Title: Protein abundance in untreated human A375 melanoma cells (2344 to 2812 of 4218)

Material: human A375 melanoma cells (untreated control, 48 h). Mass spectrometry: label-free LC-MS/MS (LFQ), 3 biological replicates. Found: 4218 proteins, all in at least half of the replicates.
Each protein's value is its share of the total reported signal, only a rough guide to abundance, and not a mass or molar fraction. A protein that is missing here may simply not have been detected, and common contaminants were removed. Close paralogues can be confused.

gene,share (ppm),seen in
BID,30,3/3
PLCB3,30,3/3
RDH11,29,3/3
TMEM214,29,3/3
CTSA,29,3/3
ZC3H11A,29,3/3
NDUFS5,29,3/3
IRF2BP2,29,3/3
COMMD2,29,3/3
RING1,29,3/3
ESF1,29,3/3
PEX14,29,3/3
CAV1,29,3/3
PAIP1,29,3/3
ANKRD28,29,3/3
IRF2BP1,29,3/3
NUP35,29,3/3
SCLY,29,3/3
STXBP3,29,3/3
CHAMP1,29,3/3
NT5C2,29,3/3
MPDU1,29,3/3
CEP250,29,3/3
MAPK3,29,3/3
SLC25A4,29,3/3
FNTA,29,3/3
NCOR1,29,2/3
GNA11,29,3/3
CPSF1,29,3/3
DDX52,29,3/3
ACOX1,29,3/3
HSPA4L,29,3/3
CWC27,29,3/3
RAB5A,29,3/3
MTX1,29,3/3
SOD2,29,3/3
ADD1,29,3/3
THOC1,29,3/3
MRPL15,29,3/3
EPS15,29,3/3
CYB5R1,29,3/3
NUP58,29,3/3
NHP2,29,3/3
MRPL3,29,3/3
CD63,29,3/3
RBM12B,29,3/3
UTP15,29,3/3
SENP3,29,3/3
AP3S1,28,3/3
LAS1L,28,3/3
RPAP1,28,3/3
POLD3,28,3/3
CTCF,28,3/3
DAP,28,3/3
NCAPH2,28,3/3
APPL1,28,3/3
LDLR,28,3/3
YES1,28,3/3
CETN2,28,3/3
TBC1D15,28,3/3
ZC3H18,28,3/3
CD2BP2,28,3/3
BRAT1,28,3/3
UBE2L6,28,3/3
MRPL45,28,3/3
PRC1,28,3/3
HTATSF1,28,3/3
PSMD9,28,3/3
NLE1,28,3/3
SPRY4,28,3/3
GMPPB,28,3/3
EMC2,28,3/3
HNRNPLL,28,3/3
COG5,28,3/3
DNPEP,28,3/3
SACS,28,3/3
TMED4,28,3/3
BCL2L13,27,3/3
LARS2,27,3/3
IFT25,27,3/3
ASB9,27,3/3
UFC1,27,3/3
FRG1,27,3/3
SMC6,27,3/3
NCSTN,27,2/3
GIT2,27,3/3
RAB18,27,3/3
LYRM7,27,3/3
BUD23,27,3/3
DDRGK1,27,3/3
YJU2,27,3/3
UBE2G2,27,3/3
NHERF2,27,3/3
PAPOLA,27,3/3
DOCK7,27,3/3
TK1,27,3/3
LSM1,27,2/3
MIPEP,27,3/3
UTP20,27,3/3
ITPR3,27,3/3
STX4,27,3/3
SARS2,27,3/3
SCAF4,27,3/3
MRPS31,27,3/3
ARIH1,27,3/3
MESD,27,3/3
NOC4L,27,3/3
RRP15,27,3/3
DHX16,27,3/3
WASHC5,27,3/3
DNAJC13,27,3/3
HIP1R,27,3/3
COA4,27,3/3
CCDC50,27,3/3
C11orf54,27,3/3
UBE4B,27,3/3
WDR5,27,3/3
NSUN5,27,3/3
PPAN,27,3/3
APC,27,2/3
ARMC9,27,3/3
AKAP8,27,3/3
SELENOH,27,3/3
AKT3,27,3/3
NSDHL,27,3/3
PTRHD1,27,3/3
VAMP2,27,3/3
ITGA2,27,3/3
POLR1G,26,3/3
DERA,26,3/3
CSTF1,26,3/3
COPS7B,26,3/3
PPP3CA,26,3/3
VCPIP1,26,3/3
AUP1,26,3/3
CASP3,26,3/3
FSD1,26,3/3
DCAF1,26,3/3
CDK9,26,3/3
EXOSC8,26,3/3
ACSL1,26,3/3
SKIC2,26,3/3
NPC1,26,3/3
SHC1,26,3/3
STK3,26,3/3
AK6,26,3/3
CISD1,26,3/3
FOXK1,26,3/3
PRCC,26,3/3
SLC25A1,26,3/3
KTI12,26,3/3
MCFD2,26,3/3
NDUFB6,26,3/3
HLA-DQA1,26,3/3
MRPL4,26,3/3
RBM42,26,3/3
FLAD1,26,3/3
RNF114,26,3/3
TPRKB,26,3/3
CUL4A,26,3/3
NDUFB4,26,3/3
GNS,26,3/3
YAP1,26,3/3
NT5C,26,3/3
MRPL46,26,3/3
POU2F1,26,3/3
ADD3,26,3/3
AAGAB,26,3/3
GUK1,26,3/3
ATP6V0D1,26,3/3
TM9SF4,25,3/3
TRPV4,25,3/3
GTF2B,25,3/3
CHMP1A,25,3/3
RILPL1,25,3/3
GINS3,25,3/3
CCNB1,25,3/3
EXOC4,25,3/3
RPRD1A,25,3/3
NFATC2IP,25,3/3
MVB12A,25,3/3
RPUSD2,25,3/3
PDCL3,25,3/3
INPP1,25,3/3
CCNT1,25,3/3
ALG5,25,3/3
NDUFB9,25,3/3
FN3KRP,25,3/3
HERC2,25,2/3
TTC19,25,3/3
HELLS,25,3/3
WAPL,25,3/3
BPNT2,25,3/3
GOLT1B,25,3/3
PGRMC2,25,3/3
SRPK1,25,3/3
UBE2S,25,3/3
XAB2,25,3/3
RIOK2,25,3/3
RBM15,25,3/3
SREK1,25,3/3
KDM1A,25,3/3
UBE4A,25,3/3
PELO,25,3/3
HAUS8,25,3/3
JUNB,25,3/3
MRPL40,25,3/3
SAAL1,25,3/3
DPP9,25,3/3
RANBP9,25,3/3
CRYZL1,25,3/3
PI4K2A,25,3/3
CFAP36,25,3/3
RNF25,25,3/3
HAGH,24,3/3
SDF2,24,3/3
PATL1,24,3/3
MED1,24,3/3
MSI2,24,3/3
CCDC51,24,3/3
NEDD4L,24,3/3
CD9,24,3/3
ANAPC7,24,3/3
RRP9,24,3/3
FHL2,24,3/3
AGFG1,24,3/3
RAB5B,24,3/3
ECSIT,24,3/3
DNAH5,24,3/3
UBASH3B,24,3/3
ABHD11,24,3/3
CCDC22,24,3/3
OSTC,24,3/3
TMX2,24,3/3
LSM7,24,3/3
SMARCAD1,24,3/3
PSMG1,24,3/3
ISY1,24,3/3
NT5DC1,24,3/3
FAHD1,24,3/3
WDR46,24,3/3
TMF1,24,3/3
PTGFRN,24,3/3
MRPS18B,24,3/3
LOXL4,24,3/3
TRMT61A,24,3/3
CHP1,24,3/3
HAUS6,24,3/3
NUP37,24,3/3
PRKAB1,24,3/3
AP2A2,24,3/3
MGME1,24,3/3
HMGCS1,24,3/3
GOSR2,24,3/3
BSDC1,24,3/3
ABRAXAS2,24,3/3
BCAT2,24,3/3
SPTBN2,24,3/3
GPRC5A,24,3/3
DLG1,24,3/3
PRXL2A,24,2/3
NDUFA12,24,3/3
DYNLL2,24,3/3
RBM7,24,3/3
GEMIN4,24,3/3
MAP2K3,23,3/3
RAB35,23,3/3
JMJD6,23,3/3
RPL7L1,23,3/3
SLC1A4,23,3/3
DPM3,23,3/3
AKT1S1,23,3/3
ERLIN1,23,3/3
INTS9,23,3/3
WNK1,23,3/3
GAA,23,3/3
GSK3A,23,3/3
GORASP2,23,3/3
AARS2,23,3/3
PIH1D1,23,3/3
RIN1,23,3/3
YLPM1,23,3/3
BCAR1,23,3/3
RABEP2,23,3/3
PDS5B,23,3/3
GNG5,23,2/3
MRPL23,23,3/3
AK3,23,3/3
SNX9,23,3/3
VAMP3,23,3/3
TBK1,23,3/3
MAVS,23,3/3
MT-ATP8,23,3/3
STRN,23,3/3
TRIP10,23,3/3
PPP1R9B,23,3/3
MAP7D1,23,3/3
CDKN2AIPNL,23,2/3
C19orf53,23,3/3
CFAP298,23,2/3
SH3BGRL,23,3/3
GPD1L,23,3/3
ATP6V1H,23,3/3
DNASE2,23,3/3
MFAP1,23,3/3
TELO2,23,3/3
PDHX,23,3/3
PHAX,23,3/3
NDUFB11,23,3/3
THOC6,23,3/3
HLA-DPB1,23,3/3
CMSS1,23,3/3
HACL1,23,3/3
SRA1,22,3/3
EIF4A2,22,3/3
CC2D1A,22,3/3
CAVIN3,22,3/3
TRUB1,22,3/3
RTF1,22,3/3
ATXN2,22,3/3
PCYT1A,22,3/3
COMMD3,22,3/3
NFXL1,22,3/3
TAX1BP3,22,3/3
GPN1,22,3/3
AP1G1,22,3/3
TMCO1,22,3/3
COL4A2,22,3/3
SLC25A22,22,3/3
SBNO1,22,3/3
WDR82,22,3/3
SLFN5,22,3/3
RPIA,22,3/3
PRKRA,22,3/3
NVL,22,3/3
OSBPL9,22,3/3
WASL,22,3/3
POLR2E,22,3/3
PRMT3,22,3/3
PIK3R4,22,3/3
PRCP,22,3/3
RBM22,22,3/3
TMEM165,22,3/3
ATP6AP2,22,3/3
NDUFC2,22,3/3
WBP2,22,3/3
UBE2R2,22,3/3
WTAP,22,3/3
RABGGTB,22,3/3
VAC14,22,3/3
GFUS,22,3/3
ECHDC1,22,3/3
CIP2A,22,3/3
VPS51,22,3/3
DNMBP,22,3/3
GABARAPL2,22,3/3
CNPY3,21,3/3
COG1,21,3/3
RRP1,21,3/3
TUT1,21,3/3
MED27,21,3/3
EML4,21,3/3
WDR55,21,3/3
RIOK1,21,3/3
EIF2AK4,21,2/3
PAK1IP1,21,2/3
DDB2,21,3/3
LEMD3,21,3/3
SH3BP1,21,3/3
LIG1,21,3/3
SWAP70,21,3/3
MTMR14,21,3/3
GNAI3,21,3/3
GLMN,21,3/3
UBXN6,21,3/3
RABGGTA,21,3/3
NACC1,21,3/3
PTGR1,21,3/3
MSTO1,21,3/3
ATPAF1,21,3/3
LLPH,21,3/3
CTPS2,21,3/3
FTL,21,3/3
CHMP4A,21,3/3
UBQLN2,21,3/3
SMCHD1,21,3/3
PBRM1,21,3/3
AKR1C3,21,3/3
WASF2,21,3/3
ODR4,21,3/3
IFT74,21,3/3
PHF3,21,3/3
FBXL18,21,3/3
MYO1B,21,3/3
XPO7,21,3/3
UBL4A,21,3/3
SMN1,21,3/3
INPP4B,21,3/3
AACS,21,3/3
GTF3C3,21,3/3
MTA1,21,3/3
EXOSC1,21,3/3
SELENOF,21,3/3
EBP,21,3/3
CDKN2AIP,21,3/3
PITHD1,21,3/3
NIT1,21,3/3
WASHC2A,21,3/3
BABAM2,21,3/3
STRN3,21,3/3
ITPRID2,21,3/3
COG4,21,3/3
LRRC57,21,3/3
RBBP6,21,3/3
UFL1,20,3/3
RBM27,20,3/3
DDX51,20,3/3
NDUFS8,20,3/3
HIP1,20,3/3
COA6,20,3/3
MKLN1,20,3/3
SSR1,20,3/3
MST1R,20,3/3
SDAD1,20,3/3
AP1S1,20,3/3
USP4,20,3/3
ALKBH5,20,3/3
SP100,20,3/3
ARFIP2,20,2/3
DRG2,20,3/3
GLYR1,20,3/3
MAP1LC3B/MAP1LC3B2,20,3/3
MRPL28,20,3/3
MIA,20,2/3
PAK4,20,3/3
MCAT,20,3/3
POLD2,20,3/3
LZIC,20,3/3
DUS3L,20,3/3
PTK7,20,3/3
MPHOSPH6,20,3/3
MRPL19,20,3/3
NOL9,20,3/3
RRP8,20,3/3
TRIM56,20,3/3
TOMM6,20,3/3
YY1,20,3/3
C17orf75,20,3/3
PSMF1,20,3/3
NAA25,20,3/3
MRPS17,20,3/3
COIL,20,3/3
CWC15,20,3/3
TRAPPC3,20,3/3
MAK16,20,3/3
NOP53,20,3/3
COMMD8,20,3/3
FANCI,20,3/3
ZC3H4,20,3/3
RELA,20,3/3
SNX4,20,3/3
DAG1,20,3/3
WIZ,20,3/3
BAIAP2,20,3/3
C5orf22,20,3/3
ATG7,20,3/3
SSNA1,19,2/3
TRIP11,19,3/3
HSD17B11,19,3/3